LOC100273118 40S ribosomal protein S3a, Zea mays [B4FAV3]

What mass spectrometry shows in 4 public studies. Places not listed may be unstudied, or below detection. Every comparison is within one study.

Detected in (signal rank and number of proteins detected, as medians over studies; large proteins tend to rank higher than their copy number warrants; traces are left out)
• leaf: #310 of 1600 (2 studies, 170 to 440)
• leaf (Zea mays with Bipolaris maydis): #330 of 680 (1 study)
• embryo: #610 of 1700 (1 study)

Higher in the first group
• PEG osmotic stress vs control in sensitive line [leaves of popcorn maize seedlings of the osmotic-sensitive inbred line 1877-3]: 2-fold (n=3)

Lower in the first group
• water stress vs well-watered [leaves of drought-sensitive popcorn inbred line L61 (Zea mays var. everta)]: 3.4-fold (n=3)